**SEH1 like nucleoporin (SEH1L), Chlorocebus sabaeus**

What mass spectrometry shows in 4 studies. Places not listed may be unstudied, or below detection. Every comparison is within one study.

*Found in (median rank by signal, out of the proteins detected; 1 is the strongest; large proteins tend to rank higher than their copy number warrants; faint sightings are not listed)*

- COS-7 cells  rank 2400 of 7900 (1 study)
- Vero E6 cells  rank 2000 of 5100 (2 studies, 1800 to 2200)
- Vero E6 cells (Chlorocebus sabaeus with Severe acute respiratory syndrome coronavirus 2)  rank 2100 of 4400 (3 studies, 1600 to 2200)